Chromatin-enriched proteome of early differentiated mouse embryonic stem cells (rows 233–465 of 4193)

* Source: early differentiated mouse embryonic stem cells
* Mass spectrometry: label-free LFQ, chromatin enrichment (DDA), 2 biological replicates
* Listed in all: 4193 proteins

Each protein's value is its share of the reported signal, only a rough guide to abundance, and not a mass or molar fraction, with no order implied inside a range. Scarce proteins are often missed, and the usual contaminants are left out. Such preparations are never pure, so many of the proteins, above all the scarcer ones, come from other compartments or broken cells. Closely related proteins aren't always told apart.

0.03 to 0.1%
symbol,name
Acta1,"Actin, alpha skeletal muscle"
Actl6a,Actin-like protein 6A
Actn4,Alpha-actinin-4
Adnp,Activity-dependent neuroprotector homeobox protein
Ahctf1,Protein ELYS
Akap8,A-kinase anchor protein 8
Akr1b1,Aldo-keto reductase family 1 member B1
Aldoa,Fructose-bisphosphate aldolase A
Alyref/Alyref2,THO complex subunit 4
Anln,Anillin
Anp32b,Acidic leucine-rich nuclear phosphoprotein 32 family member B
Anxa6,Annexin A6
Apex1,DNA repair nuclease/redox regulator APEX1
Api5,Apoptosis inhibitor 5
Arhgdia,Rho GDP-dissociation inhibitor 1
Atrx,Transcriptional regulator ATRX
Baz1b,Tyrosine-protein kinase BAZ1B
Bgn,Biglycan
Bmp1,Bone morphogenetic protein 1
Bop1,Ribosome biogenesis protein BOP1
Bptf,Bromodomain PHD finger transcription factor
Brd4,Bromodomain-containing protein 4
Bub3,Mitotic checkpoint protein BUB3
Cad,Multifunctional protein CAD
Canx,Calnexin
Ccar1,Cell division cycle and apoptosis regulator protein 1
Ccar2,Cell cycle and apoptosis regulator protein 2
Cct2,T-complex protein 1 subunit beta
Cct3,T-complex protein 1 subunit gamma
Cct4,T-complex protein 1 subunit delta
Cct5,T-complex protein 1 subunit epsilon
Cct6a,T-complex protein 1 subunit zeta
Cct7,T-complex protein 1 subunit eta
Cct8,T-complex protein 1 subunit theta
Cdc73,Parafibromin
Cdk11b,Cyclin-dependent kinase 11B
Cebpz,CCAAT/enhancer-binding protein zeta
Cenpv,Centromere protein V
Cfdp1,Craniofacial development protein 1
Cfl1,Cofilin-1
Cherp,Calcium homeostasis endoplasmic reticulum protein
Cnbp,CCHC-type zinc finger nucleic acid binding protein
Col18a1,Collagen alpha-1(XVIII) chain
Ctbp2,C-terminal-binding protein 2
Ctnna1,Catenin alpha-1
Ddb1,DNA damage-binding protein 1
Ddx1,ATP-dependent RNA helicase DDX1
Ddx18,ATP-dependent RNA helicase DDX18
Ddx24,ATP-dependent RNA helicase DDX24
Ddx27,Probable ATP-dependent RNA helicase DDX27
Ddx39b,Spliceosome RNA helicase Ddx39b
Ddx3x,ATP-dependent RNA helicase DDX3X
Ddx54,ATP-dependent RNA helicase DDX54
Dek,Protein DEK
Dhx8,ATP-dependent RNA helicase DHX8
Dido1,Death-inducer obliterator 1
Dis3,Exosome complex exonuclease RRP44
Dkc1,H/ACA ribonucleoprotein complex subunit DKC1
Dnajc8,DnaJ homolog subfamily C member 8
Dnmt3a,DNA (cytosine-5)-methyltransferase 3A
E9Q4S2,
Ebna1bp2,Probable rRNA-processing protein EBP2
Eif5a,Eukaryotic translation initiation factor 5A-1
Emilin1,EMILIN-1
Exosc10,Exosome complex component 10
Fam98b,Protein FAM98B
Fdps,Farnesyl pyrophosphate synthase
Fkbp4,Peptidyl-prolyl cis-trans isomerase FKBP4
Ftsj3,pre-rRNA 2'-O-ribose RNA methyltransferase FTSJ3
Gatad2a,Transcriptional repressor p66 alpha
Gatad2b,Transcriptional repressor p66-beta
Gmps,GMP synthase [glutamine-hydrolyzing]
Gtpbp4,GTP-binding protein 4
Hat1,Histone acetyltransferase type B catalytic subunit
Hdac2,Histone deacetylase 2
Hells,Lymphocyte-specific helicase
Hmgb3,High mobility group protein B3
Hnrnpll,Heterogeneous nuclear ribonucleoprotein L-like
Hnrnpul1,Heterogeneous nuclear ribonucleoprotein U-like protein 1
Hsp90b1,Endoplasmin
Hspa5,Endoplasmic reticulum chaperone BiP
Hspa9,"Stress-70 protein, mitochondrial"
Hspd1,"60 kDa heat shock protein, mitochondrial"
Igf2bp1,Insulin-like growth factor 2 mRNA-binding protein 1
Ik,Protein Red
Ilf2,Interleukin enhancer-binding factor 2
Ipo5,Importin-5
Kat7,Histone acetyltransferase KAT7
Kdm1a,Lysine-specific histone demethylase 1A
Khdrbs1,"KH domain-containing, RNA-binding, signal transduction-associated protein 1"
Kif4,Chromosome-associated kinesin KIF4
Kifc5b,Kinesin-like protein
Kpna2,Importin subunit alpha-1
Lamb1,Laminin subunit beta-1
Lamc1,Laminin subunit gamma-1
Las1l,Ribosomal biogenesis protein LAS1L
Lgals1,Galectin-1
Lig3,DNA ligase 3
Luc7l,Putative RNA-binding protein Luc7-like 1
Luc7l2,Putative RNA-binding protein Luc7-like 2
Luc7l3,Luc7-like protein 3
Lyar,Cell growth-regulating nucleolar protein
Macf1,"Microtubule-actin cross-linking factor 1, isoforms 1/2/3/4"
Mdc1,Mediator of DNA damage checkpoint protein 1
Mecp2,Methyl-CpG-binding protein 2
Morc3,MORC family CW-type zinc finger protein 3
Mta1,Metastasis associated 1
Mta2,Metastasis-associated protein MTA2
Mthfd1,"C-1-tetrahydrofolate synthase, cytoplasmic"
Mtrex,Exosome RNA helicase MTR4
Myl6,Myosin light polypeptide 6
Ncapd2,Condensin complex subunit 1
Nifk,MKI67 FHA domain-interacting nucleolar phosphoprotein
Noc2l,Nucleolar complex protein 2 homolog
Nop14,Nucleolar protein 14
Nploc4,Nuclear protein localization protein 4 homolog
Nsd1,"Histone-lysine N-methyltransferase, H3 lysine-36 specific"
Nsun2,RNA cytosine C(5)-methyltransferase NSUN2
Nup107,Nuclear pore complex protein Nup107
Nup133,Nuclear pore complex protein Nup133
Nup160,Nuclear pore complex protein Nup160
Nup214,Nuclear pore complex protein Nup214
Nup50,Nuclear pore complex protein Nup50
Nvl,Nuclear valosin-containing protein-like
Nxf1,Nuclear RNA export factor 1
Pbrm1,Protein polybromo-1
Pebp1,Phosphatidylethanolamine-binding protein 1
Peg3,Paternally-expressed gene 3 protein
Pes1,Pescadillo homolog
Pgd,"6-phosphogluconate dehydrogenase, decarboxylating"
Phip,PH-interacting protein
Plrg1,Pleiotropic regulator 1
Pml,Protein PML
Pnn,Pinin
Pold1,DNA polymerase delta catalytic subunit
Poldip3,Polymerase delta-interacting protein 3
Polr2b,DNA-directed RNA polymerase II subunit RPB2
Ppm1g,Protein phosphatase 1G
Ppp2r1a,Serine/threonine-protein phosphatase 2A 65 kDa regulatory subunit A alpha isoform
Prpf3,U4/U6 small nuclear ribonucleoprotein Prp3
Prpf31,U4/U6 small nuclear ribonucleoprotein Prp31
Prpf4,U4/U6 small nuclear ribonucleoprotein Prp4
Prpf40a,Pre-mRNA-processing factor 40 homolog A
Psme3,Proteasome activator complex subunit 3
Pspc1,Paraspeckle component 1
Puf60,Poly(U)-binding-splicing factor PUF60
Pum3,Pumilio homolog 3
Rad21,Double-strand-break repair protein rad21 homolog
Rad50,DNA repair protein RAD50
Rangap1,Ran GTPase-activating protein 1
Raver1,Ribonucleoprotein PTB-binding 1
Rbbp4,Histone-binding protein RBBP4
Rbm10,RNA-binding protein 10
Rbm17,Splicing factor 45
Rbm26,RNA-binding protein 26
Rbm28,RNA-binding protein 28
Rbm8a,RNA-binding protein 8A
Rbmxl2,
Rbpj,Recombining binding protein suppressor of hairless
Rcc1,Regulator of chromosome condensation
Rnh1,Ribonuclease inhibitor
Rnps1,RNA-binding protein with serine-rich domain 1
Rpa1,Replication protein A 70 kDa DNA-binding subunit
Rpl27,Large ribosomal subunit protein eL27
Rpl3,Large ribosomal subunit protein uL3
Rpl4,Large ribosomal subunit protein uL4
Rpl5,Large ribosomal subunit protein uL18
Rpl6,Large ribosomal subunit protein eL6
Rps3a,Small ribosomal subunit protein eS1
Rps8,Small ribosomal subunit protein eS8
Rrp1b,Ribosomal RNA processing protein 1 homolog B
Rsf1,Remodeling and spacing factor 1
Rtcb,RNA-splicing ligase RtcB homolog
Sae1,SUMO-activating enzyme subunit 1
Safb,Scaffold attachment factor B1
Safb2,Scaffold attachment factor B2
Sall4,Sal-like protein 4
Sarnp,SAP domain-containing ribonucleoprotein
Sart3,"Spliceosome associated factor 3, U4/U6 recycling protein"
Senp3,Sentrin-specific protease 3
Serpinh1,Serpin H1
Sf3a3,Splicing factor 3A subunit 3
Sin3a,Paired amphipathic helix protein Sin3a
Smarcad1,SWI/SNF-related matrix-associated actin-dependent regulator of chromatin subfamily A containing DEAD/H box 1
Smarcc2,SWI/SNF complex subunit SMARCC2
Smarcd1,SWI/SNF-related matrix-associated actin-dependent regulator of chromatin subfamily D member 1
Smc4,Structural maintenance of chromosomes protein 4
Smchd1,Structural maintenance of chromosomes flexible hinge domain-containing protein 1
Smu1,WD40 repeat-containing protein SMU1
Snrnp70,U1 small nuclear ribonucleoprotein 70 kDa
Snrpa,U1 small nuclear ribonucleoprotein A
Snrpd2,Small nuclear ribonucleoprotein Sm D2
Snu13,NHP2-like protein 1
Srrm1,Serine/arginine repetitive matrix protein 1
Srsf5,Serine/arginine-rich splicing factor 5
Sub1,Activated RNA polymerase II transcriptional coactivator p15
Sumo2,Small ubiquitin-related modifier 2
Sympk,Symplekin
Tbl3,Transducin beta-like protein 3
Tcp1,T-complex protein 1 subunit alpha
Tex10,Testis-expressed protein 10
Tjp1,Zona occludens protein 1
Tln2,Talin-2
Tnpo1,Transportin-1
Tp53bp1,TP53-binding protein 1
Tpi1,Triosephosphate isomerase
Tpx2,Targeting protein for Xklp2
Trim24,Transcription intermediary factor 1-alpha
Trrap,Transformation/transcription domain-associated protein
Uba2,SUMO-activating enzyme subunit 2
Uhrf1,E3 ubiquitin-protein ligase UHRF1
Usp48,Ubiquitin carboxyl-terminal hydrolase 48
Usp7,Ubiquitin carboxyl-terminal hydrolase 7
Utp14a,U3 small nucleolar RNA-associated protein 14 homolog A
Utrn,Utrophin
Vcl,Vinculin
Wapl,Wings apart-like protein homolog
Wbp11,WW domain-binding protein 11
Wdhd1,WD repeat and HMG-box DNA-binding protein 1
Wdr18,WD repeat-containing protein 18
Wdr36,WD repeat domain 36
Wdr43,WD repeat-containing protein 43
Wdr46,WD repeat-containing protein 46
Wdr5,WD repeat-containing protein 5
Xpo5,Exportin-5
Xrn2,5'-3' exoribonuclease 2
Ylpm1,YLP motif-containing protein 1
Ywhaq,14-3-3 protein theta
Ywhaz,14-3-3 protein zeta/delta
Zc3h18,Zinc finger CCCH domain-containing protein 18
Zfr,Zinc finger RNA-binding protein
Znf512,Zinc finger protein 512
Znf638,Zinc finger protein 638